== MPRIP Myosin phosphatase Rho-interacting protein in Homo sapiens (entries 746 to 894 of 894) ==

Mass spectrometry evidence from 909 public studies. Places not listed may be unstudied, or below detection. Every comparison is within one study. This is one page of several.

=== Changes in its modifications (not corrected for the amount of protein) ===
• S192 phosphorylation (Q6WCQ1): human SW-480 colorectal adenocarcinoma cells; LB-100 (4 µM, 12 h) vs untreated: quantified only in LB-100 (n=4)
• S220 phosphorylation (Q6WCQ1): human DLD-1 cells; 10% serum (10 min) vs untreated: 2× lower (n=4)
• S220 phosphorylation (Q6WCQ1): human HepG2 cells; 10% serum (10 min) vs untreated: 2.8× lower (n=4)
• S220 phosphorylation (Q6WCQ1): human Jurkat T cells; activation for 6 h vs unstimulated: 2.9× higher (n=3)
• S220 phosphorylation (Q6WCQ1): human Jurkat T cells; activation for 18 h vs unstimulated: 2.5× higher (n=3)
• S220 phosphorylation (Q6WCQ1): human MIA PaCa-2 cells; 10% serum (10 min) vs untreated: 2× lower (n=4)
• S220 phosphorylation (Q6WCQ1): human OVCAR5 ovarian cancer cells; cisplatin for 24 h vs untreated, V5 control cells: 2.9× higher (n=4)
• S220 phosphorylation (Q6WCQ1): human OVCAR5 ovarian cancer cells; cisplatin for 24 h vs untreated, V5-CT45 cells: 3.5× higher (n=4)
• S220 phosphorylation (Q6WCQ1): differentiated human SGBS adipocytes at day 12; 2 µM rosiglitazone vs solvent control: 1.9× lower (n=4)
• S220 and/or S224 phosphorylation (Q6WCQ1): human BL-2 Burkitt lymphoma cells; 30 min anti-IgM stimulation vs unstimulated, both with DMSO solvent: 1.5× higher (n=2)
• S220 and/or S224 phosphorylation (Q6WCQ1): human pancreatic islets from an organ donor; GLP-1 (100 nM) vs buffer with 10 mM glucose: 2.2× higher (n=4)
• S224 phosphorylation (Q6WCQ1): human 59M ovarian cancer cells; CT45 siRNA vs control siRNA, untreated: 1.6× higher (n=4)
• S224 phosphorylation (Q6WCQ1): human 59M ovarian cancer cells; CT45 siRNA vs control siRNA, carboplatin: 2.6× higher (n=4)
• S224 phosphorylation (Q6WCQ1): human ACHN kidney cancer cells with scrambled shRNA; ionizing irradiation vs not irradiated, scrambled shRNA: 17× higher (n=4)
• S224 phosphorylation (Q6WCQ1): human ACHN kidney cancer cells with scrambled shRNA; 24 h after ionizing irradiation vs not irradiated, scrambled shRNA: 16× higher (n=4)
• S224 phosphorylation (Q6WCQ1): human DLD-1 cells; 10% serum (10 min) vs untreated: 2× lower (n=4)
• S224 phosphorylation (Q6WCQ1): human Jurkat T cells; activation for 6 h vs unstimulated: 2.9× higher (n=3)
• S224 phosphorylation (Q6WCQ1): human Jurkat T cells; activation for 18 h vs unstimulated: 2.5× higher (n=3)
• S224 phosphorylation (Q6WCQ1): human OVCAR5 ovarian cancer cells; cisplatin for 24 h vs untreated, V5 control cells: 2.7× higher (n=4)
• S224 phosphorylation (Q6WCQ1): human OVCAR5 ovarian cancer cells; cisplatin for 24 h vs untreated, V5-CT45 cells: 3.4× higher (n=4)
• S224 phosphorylation (Q6WCQ1): human RPE1 epithelial cells; DYRK1B-SFB overexpression (doxycycline, 36 h) vs DYRK1B control line: 1.5× lower (n=2)
• S224 phosphorylation (Q6WCQ1): differentiated human SGBS adipocytes at day 12; 2 µM rosiglitazone vs solvent control: 1.7× lower (n=4)
• S265 phosphorylation (Q6WCQ1): human BL-2 Burkitt lymphoma cells; 30 min anti-IgM stimulation vs unstimulated, both with DMSO solvent: 1.7× higher (n=2)
• S265 phosphorylation (Q6WCQ1): human ML-1 cells; 10% serum (10 min) vs untreated: 1.8× higher (n=4)
• S265 phosphorylation (Q6WCQ1): human retinal pigment epithelial cells; okadaic acid vs untreated: 4.6× higher (n=3)
• S269 phosphorylation (Q6WCQ1): human BL-2 Burkitt lymphoma cells; 30 min anti-IgM stimulation vs unstimulated, both with DMSO solvent: 2.2× higher (n=2)
• S269 phosphorylation (Q6WCQ1): human BT-474 cells; 10% serum (10 min) vs untreated: 2.4× lower (n=4)
• S269 phosphorylation (Q6WCQ1): human D425 medulloblastoma cells; Prostetin (250 nM, 1 h) vs DMSO, both stimulated with bFGF: 1.8× lower (n=3)
• S269 phosphorylation (Q6WCQ1): human DLD-1 cells; 10% serum (10 min) vs untreated: 1.6× lower (n=4)
• S269 phosphorylation (Q6WCQ1): human pancreatic ductal adenocarcinoma cells; copanlisib (24 h) vs vehicle control (24 h): 1.8× lower (n=3)
• S269 phosphorylation (Q6WCQ1): human retinal pigment epithelial cells; okadaic acid vs untreated: 3.5× higher (n=3)
• S269 phosphorylation (Q6WCQ1): differentiated human SGBS adipocytes at day 12 vs human SGBS preadipocytes; differentiated adipocytes (solvent) vs preadipocytes: 2× lower (n=4)
• S269 phosphorylation (Q6WCQ1): human T24 bladder cancer cells; hypoxia and glucose deprivation vs normoxia and glucose-replete: 1.9× lower (n=3)
• S289 phosphorylation (Q6WCQ1): human 59M ovarian cancer cells; CT45 siRNA vs control siRNA, carboplatin: 2.1× higher (n=4)
• S289 phosphorylation (Q6WCQ1): human OVCAR5 ovarian cancer cells; cisplatin for 24 h vs untreated, V5 control cells: 2.2× higher (n=4)
• S289 phosphorylation (Q6WCQ1): human OVCAR5 ovarian cancer cells; cisplatin for 24 h vs untreated, V5-CT45 cells: 3× higher (n=4)
• S289 phosphorylation (Q6WCQ1): differentiated human SGBS adipocytes at day 12; 2 µM rosiglitazone vs solvent control: 1.6× lower (n=4)
• S289 and/or S292 phosphorylation (Q6WCQ1): orthotopic xenograft tumours of human HPAF-II pancreatic cancer cells in NSG mice; ETC-159 (56 h) vs vehicle: 2.6× higher (n=5)
• S292 phosphorylation (Q6WCQ1): human 59M ovarian cancer cells; CT45 siRNA vs control siRNA, carboplatin: 1.7× higher (n=4)
• S292 phosphorylation (Q6WCQ1): human cardiac myocytes (HCM) in culture; 10% serum (10 min) vs untreated: 1.8× lower (n=4)
• S292 phosphorylation (Q6WCQ1): human NCI-H358 lung cancer cells; MRTX1257 (72 h) vs DMSO: 1.4× higher (n=4)
• S292 phosphorylation (Q6WCQ1): human OVCAR5 ovarian cancer cells; cisplatin for 24 h vs untreated, V5 control cells: 1.8× higher (n=4)
• S292 phosphorylation (Q6WCQ1): human OVCAR5 ovarian cancer cells; cisplatin for 24 h vs untreated, V5-CT45 cells: 2.5× higher (n=4)
• S292 phosphorylation (Q6WCQ1): differentiated human SGBS adipocytes at day 12; 2 µM rosiglitazone vs solvent control: 1.7× lower (n=4)
• S292 phosphorylation (Q6WCQ1): human skin-derived mast cells cultured from skin; SCF (8 min) vs untreated: 2× lower (n=3)
• S292 phosphorylation (Q6WCQ1): human skin-derived mast cells cultured from skin; SCF (30 min) vs untreated: 3.3× lower (n=3)
• S292 phosphorylation (Q6WCQ1): human skin-derived mast cells cultured from foreskin tissue; SCF (8 min) vs untreated: 2× lower (n=3)
• S292 phosphorylation (Q6WCQ1): human skin-derived mast cells cultured from foreskin tissue; SCF (30 min) vs untreated: 3.3× lower (n=3)
• S292 phosphorylation (Q6WCQ1): human SU-DHL-4 cells; additional 10% serum (10 min) vs untreated: 2.3× lower (n=4)
• S294 phosphorylation (Q6WCQ1): human cardiac myocytes (HCM) in culture; 10% serum (10 min) vs untreated: 1.6× higher (n=4)
• S294 phosphorylation (Q6WCQ1): differentiated human SGBS adipocytes at day 12; 2 µM rosiglitazone vs solvent control: 3.5× lower (n=4)
• S326 phosphorylation (Q6WCQ1): human RPE1 epithelial cells; DYRK1B-SFB overexpression (doxycycline, 36 h) vs DYRK1B control line: 1.3× lower (n=2)
• S326 phosphorylation (Q6WCQ1): human RPE-1 retinal pigment epithelial cells; kinase-dead DYRK1A(K188R)-SFB vs wild-type DYRK1A-SFB overexpression: 1.6× higher (n=4)
• S360 phosphorylation (Q6WCQ1): human 59M ovarian cancer cells; CT45 siRNA vs control siRNA, carboplatin: 2.4× higher (n=4)
• S360 phosphorylation (Q6WCQ1): human OVCAR5 ovarian cancer cells; cisplatin for 24 h vs untreated, V5-CT45 cells: 1.7× higher (n=4)
• S360 phosphorylation (Q6WCQ1): human SW-480 colorectal adenocarcinoma cells; LB-100 (4 µM, 12 h) vs untreated: 2.6× higher (n=4)
• S362 phosphorylation (Q6WCQ1): human cardiac myocytes (HCM) in culture; 10% serum (10 min) vs untreated: 2.6× higher (n=4)
• S362 phosphorylation (Q6WCQ1): human HCT116 cells; Salmonella infection (30 min) vs uninfected: 1.9× lower (n=3)
• S362 phosphorylation (Q6WCQ1): human HCT116 cells; Salmonella infection (2 h) vs uninfected: 2.8× lower (n=3)
• S362 phosphorylation (Q6WCQ1): human ML-1 cells; 10% serum (10 min) vs untreated: 1.7× higher (n=4)
• S362 phosphorylation (Q6WCQ1): human skin-derived mast cells cultured from skin; SCF (8 min) vs untreated: 4× lower (n=3)
• S362 phosphorylation (Q6WCQ1): human skin-derived mast cells cultured from foreskin tissue; SCF (8 min) vs untreated: 4× lower (n=3)
• S365 phosphorylation (Q6WCQ1): human 5637 bladder cancer cells; hypoxia and glucose deprivation vs normoxia and glucose-replete: 3× lower (n=3)
• S365 phosphorylation (Q6WCQ1): human OVCAR5 ovarian cancer cells; cisplatin for 24 h vs untreated, V5-CT45 cells: 6.6× higher (n=4)
• S365 phosphorylation (Q6WCQ1): human skin-derived mast cells cultured from skin; SCF (8 min) vs untreated: 3.5× higher (n=3)
• S365 phosphorylation (Q6WCQ1): human skin-derived mast cells cultured from skin; SCF (30 min) vs untreated: 5.2× higher (n=3)
• S365 phosphorylation (Q6WCQ1): human skin-derived mast cells cultured from foreskin tissue; SCF (8 min) vs untreated: 3.5× higher (n=3)
• S365 phosphorylation (Q6WCQ1): human skin-derived mast cells cultured from foreskin tissue; SCF (30 min) vs untreated: 5.2× higher (n=3)
• S365 phosphorylation (Q6WCQ1): human SW-480 colorectal adenocarcinoma cells; LB-100 (4 µM, 12 h) vs untreated: 2.6× higher (n=4)
• S365 phosphorylation (Q6WCQ1): human T24 bladder cancer cells; hypoxia and glucose deprivation vs normoxia and glucose-replete: 2.1× lower (n=3)
• S504 phosphorylation (Q6WCQ1): human HaCaT cells; 10% serum (10 min) vs untreated: 67× higher (n=4)
• S540 phosphorylation (Q6WCQ1): human ML-1 cells; 10% serum (10 min) vs untreated: 6.5× higher (n=4)
• S540 phosphorylation (Q6WCQ1): human pluripotent stem cells differentiating into cerebral organoids; 8 days vs 0 min of differentiation: 3× higher (n=4)
• S619 phosphorylation (Q6WCQ1): human 5637 bladder cancer cells; hypoxia and glucose deprivation vs normoxia and glucose-replete: 3.6× lower (n=3)
• S619 phosphorylation (Q6WCQ1): human BL-2 Burkitt lymphoma cells; 30 min anti-IgM stimulation vs unstimulated, both with DMSO solvent: 2.1× higher (n=2)
• S619 phosphorylation (Q6WCQ1): human BT-474 cells; 10% serum (10 min) vs untreated: 1.6× higher (n=4)
• S619 phosphorylation (Q6WCQ1): human D425 medulloblastoma cells; bFGF (50 ng/ml, 5 min) vs PBS, both with DMSO pretreatment: 1.3× higher (n=3)
• S619 phosphorylation (Q6WCQ1): human D425 medulloblastoma cells; bFGF (50 ng/ml, 5 min) vs PBS, both with Prostetin pretreatment: 1.4× higher (n=3)
• S619 phosphorylation (Q6WCQ1): human DLD-1 cells; 10% serum (10 min) vs untreated: 1.5× higher (n=4)
• S619 phosphorylation (Q6WCQ1): human H1944 lung adenocarcinoma cells grown after hormone deprivation; hydrocortisone (2.75 µM, 48 h) vs vehicle: 2.6× lower (n=3)
• S619 phosphorylation (Q6WCQ1): human NCI-H358 lung cancer cells; MRTX1257 (24 h) vs DMSO: 2.3× lower (n=4)
• S619 phosphorylation (Q6WCQ1): human HCT116 cells; Salmonella infection (30 min) vs uninfected: 1.6× lower (n=3)
• S619 phosphorylation (Q6WCQ1): human foreskin fibroblast HFF-1 cells; monkeypox virus infection (12 h) vs mock: 2× higher (n=5)
• S619 phosphorylation (Q6WCQ1): human JMSU1 bladder cancer cells; erdafitinib-resistant vs parental: 3.9× higher (n=3)
• S619 phosphorylation (Q6WCQ1): human MCF7 breast cancer cells; EGF 5 nM (10 min) vs unstimulated in TAMR cells: 8.5× higher (n=3)
• S619 phosphorylation (Q6WCQ1): human OVCAR-8 ovarian cancer cells; brigatinib (2.5 µM, 24 h) vs untreated: 1.9× lower (n=3)
• S619 phosphorylation (Q6WCQ1): human RPE-1 retinal pigment epithelial cells; DYRK1A(WT)-SFB overexpression vs parental: 1.6× higher (n=4)
• S619 phosphorylation (Q6WCQ1): human RPE-1 retinal pigment epithelial cells; kinase-dead DYRK1A(K188R)-SFB vs wild-type DYRK1A-SFB overexpression: 1.6× lower (n=4)
• S619 phosphorylation (Q6WCQ1): differentiated human SGBS adipocytes at day 12; 2 µM rosiglitazone vs solvent control: 2.1× higher (n=4)
• S619 phosphorylation (Q6WCQ1): differentiated human SGBS adipocytes at day 12 vs human SGBS preadipocytes; differentiated adipocytes (solvent) vs preadipocytes: 11× lower (n=4)
• S619 phosphorylation (Q6WCQ1): human pluripotent stem cells differentiating into cerebral organoids; 8 days vs 0 min of differentiation: 1.6× higher (n=4)
• S619 phosphorylation (Q6WCQ1): human T24 bladder cancer cells; hypoxia and glucose deprivation vs normoxia and glucose-replete: 2.8× lower (n=3)
• S625 phosphorylation (Q6WCQ1): human OVCAR-8 ovarian cancer cells; brigatinib (2.5 µM, 24 h) vs untreated: 2.3× lower (n=3)
• S663 phosphorylation (Q6WCQ1): human cardiac myocytes (HCM) in culture; 10% serum (10 min) vs untreated: 2× higher (n=4)
• S663 phosphorylation (Q6WCQ1): human DLD-1 cells; 10% serum (10 min) vs untreated: 2.9× higher (n=4)
• S671 phosphorylation (Q6WCQ1): human NCI-H358 lung cancer cells; MRTX1257 (24 h) vs DMSO: 1.3× higher (n=4)
• S891 phosphorylation (Q6WCQ1): human HCT116 cells; Salmonella infection (30 min) vs uninfected: 2.8× higher (n=3)
• S891 phosphorylation (Q6WCQ1): human HCT116 cells; Salmonella infection (2 h) vs uninfected: 2.3× higher (n=3)
• S891 phosphorylation (Q6WCQ1): human retinal pigment epithelial cells; USP7 inhibitor (2 h) vs untreated: 1.5× higher (n=3)
• S891 phosphorylation (Q6WCQ1): human retinal pigment epithelial cells; USP7 inhibitor (4 h) vs untreated: 1.8× higher (n=2)
• S891 phosphorylation (Q6WCQ1): human retinal pigment epithelial cells; okadaic acid vs untreated: 1.6× higher (n=3)
• S891 phosphorylation (Q6WCQ1): human pluripotent stem cells differentiating into cerebral organoids; 8 days vs 0 min of differentiation: 1.7× higher (n=4)
• S891 phosphorylation (Q6WCQ1): human SW-480 colorectal adenocarcinoma cells; LB-100 (4 µM, 12 h) vs untreated: 2.1× higher (n=4)
• S977 phosphorylation (Q6WCQ1): human HCT116 cells; Salmonella infection (30 min) vs uninfected: 1.6× higher (n=3)
• S977 phosphorylation (Q6WCQ1): human HCT116 cells; Salmonella infection (2 h) vs uninfected: 2.2× higher (n=3)
• S977 phosphorylation (Q6WCQ1): human HMEC-1 microvascular endothelial cells; cardiac progenitor cell EVs (30 min) vs PBS: 1.9× lower (n=3)
• S977 phosphorylation (Q6WCQ1): human retinal pigment epithelial cells; USP7 inhibitor (4 h) vs untreated: 1.8× higher (n=2)
• S977 phosphorylation (Q6WCQ1): human RPE1 epithelial cells; DYRK1B-SFB overexpression (doxycycline, 36 h) vs DYRK1B control line: 1.8× higher (n=2)
• S977 phosphorylation (Q6WCQ1): differentiated human SGBS adipocytes at day 12; 2 µM rosiglitazone vs solvent control: 3.2× lower (n=4)
• S977 phosphorylation (Q6WCQ1): differentiated human SGBS adipocytes at day 12 vs human SGBS preadipocytes; differentiated adipocytes (solvent) vs preadipocytes: 1.8× higher (n=4)
• S993 phosphorylation (Q6WCQ1): human 59M ovarian cancer cells; CT45 siRNA vs control siRNA, carboplatin: 1.7× lower (n=4)
• S993 phosphorylation (Q6WCQ1): human ACHN kidney cancer cells with RICTOR shRNA vs human ACHN kidney cancer cells with scrambled shRNA; RICTOR shRNA vs scrambled shRNA, both not irradiated: 2.7× lower (n=4)
• S993 phosphorylation (Q6WCQ1): human NCI-H358 lung cancer cells; MRTX1257 (24 h) vs DMSO: 1.4× higher (n=4)
• S993 phosphorylation (Q6WCQ1): human NCI-H358 lung cancer cells; MRTX1257 (72 h) vs DMSO: 1.4× higher (n=4)
• S993 phosphorylation (Q6WCQ1): human Jurkat T cells; activation for 15 min vs unstimulated: 2× lower (n=3)
• S993 phosphorylation (Q6WCQ1): human Jurkat T cells; activation for 6 h vs unstimulated: 2× lower (n=3)
• S993 phosphorylation (Q6WCQ1): human Jurkat T cells; activation for 18 h vs unstimulated: 2.4× lower (n=3)
• S993 phosphorylation (Q6WCQ1): human liver cancer cells; PIM3 overexpression vs control: 1.5× higher (n=3)
• S993 phosphorylation (Q6WCQ1): human MIA PaCa-2 pancreatic cancer cells; MRTX1257 (24 h) vs DMSO: 1.3× higher (n=4)
• S993 phosphorylation (Q6WCQ1): human retinal pigment epithelial cells; USP7 inhibitor (4 h) vs untreated: 1.6× lower (n=2)
• S993 phosphorylation (Q6WCQ1): human retinal pigment epithelial cells; okadaic acid vs untreated: 1.5× lower (n=3)
• S993 phosphorylation (Q6WCQ1): differentiated human SGBS adipocytes at day 12; 2 µM rosiglitazone vs solvent control: 2.9× lower (n=4)
• S993 phosphorylation (Q6WCQ1): differentiated human SGBS adipocytes at day 12 vs human SGBS preadipocytes; differentiated adipocytes (solvent) vs preadipocytes: 2.5× lower (n=4)
• S993 phosphorylation (Q6WCQ1): human skin-derived mast cells cultured from skin; SCF (8 min) vs untreated: 2.4× lower (n=3)
• S993 phosphorylation (Q6WCQ1): human skin-derived mast cells cultured from foreskin tissue; SCF (8 min) vs untreated: 2.4× lower (n=3)
• S993 phosphorylation (Q6WCQ1): human pluripotent stem cells differentiating into cerebral organoids; 4 days vs 0 min of differentiation: 1.4× higher (n=4)
• S993 phosphorylation (Q6WCQ1): human pluripotent stem cells differentiating into cerebral organoids; 8 days vs 0 min of differentiation: 2.2× higher (n=4)
• T1025 phosphorylation (Q6WCQ1): human retinal pigment epithelial cells; okadaic acid vs untreated: 1.9× lower (n=3)
• T166 phosphorylation (Q6WCQ1): washed blood platelets from healthy adult volunteers; CRP-XL (10 µg/ml, 5 min) vs resting: 2.9× higher (n=5)
• T166 phosphorylation (Q6WCQ1): human cardiac myocytes (HCM) in culture; 10% serum (10 min) vs untreated: 11× higher (n=4)
• T210 phosphorylation (Q6WCQ1): human RPE1 epithelial cells; DYRK1B-SFB overexpression (doxycycline, 36 h) vs DYRK1B control line: 1.5× lower (n=2)
• T295 phosphorylation (Q6WCQ1): human cardiac myocytes (HCM) in culture; 10% serum (10 min) vs untreated: 4.4× higher (n=4)
• T295 phosphorylation (Q6WCQ1): human DLD-1 cells; 10% serum (10 min) vs untreated: 95× higher (n=4)
• T348 phosphorylation (Q6WCQ1): human cardiac myocytes (HCM) in culture; 10% serum (10 min) vs untreated: 2.8× higher (n=4)
• T378 phosphorylation (Q6WCQ1): human cardiac myocytes (HCM) in culture; 10% serum (10 min) vs untreated: 3.5× higher (n=4)
• T378 phosphorylation (Q6WCQ1): human ML-1 cells; 10% serum (10 min) vs untreated: 17× higher (n=4)
• T378 phosphorylation (Q6WCQ1): differentiated human SGBS adipocytes at day 12; 2 µM rosiglitazone vs solvent control: 5.2× higher (n=4)
• T542 phosphorylation (Q6WCQ1): human HepG2 cells; 10% serum (10 min) vs untreated: 1.6× higher (n=4)
• T542 phosphorylation (Q6WCQ1): differentiated human SGBS adipocytes at day 12; 2 µM rosiglitazone vs solvent control: 2.7× lower (n=4)
• T542 phosphorylation (Q6WCQ1): human pluripotent stem cells differentiating into cerebral organoids; 4 days vs 0 min of differentiation: 1.7× higher (n=4)
• T542 phosphorylation (Q6WCQ1): human pluripotent stem cells differentiating into cerebral organoids; 8 days vs 0 min of differentiation: 4× higher (n=4)
• T542 phosphorylation (Q6WCQ1): human SW837 colorectal cancer cells; MRTX1257 (72 h) vs DMSO: 2× lower (n=4)
• T646 phosphorylation (Q6WCQ1): human SW-480 colorectal adenocarcinoma cells; LB-100 (4 µM, 12 h) vs untreated: 2.9× higher (n=4)
• T970 phosphorylation (Q6WCQ1): differentiated human SGBS adipocytes at day 12; 2 µM rosiglitazone vs solvent control: 3.1× lower (n=4)
• T970 phosphorylation (Q6WCQ1): differentiated human SGBS adipocytes at day 12 vs human SGBS preadipocytes; differentiated adipocytes (solvent) vs preadipocytes: 1.7× higher (n=4)
• Y267 phosphotyrosine (Q6WCQ1): washed blood platelets from healthy adult volunteers; CRP-XL (10 µg/ml, 5 min) vs resting: 2.3× higher (n=5)
• Y945 phosphorylation (Q6WCQ1): human K562 chronic myeloid leukemia cells and their imatinib-resistant derivative ImR; imatinib vs untreated in K562: 4.6× lower (n=4)
• Y986 phosphotyrosine (Q6WCQ1): human TMD8 lymphoma cells expressing BTK; BTK L528W vs wild-type BTK, both DMSO-treated: 1.7× lower (n=2)
• Y986 phosphotyrosine (Q6WCQ1): human TMD8 lymphoma cells expressing BTK; pirtobrutinib vs DMSO in wild-type BTK cells: 1.7× lower (n=2)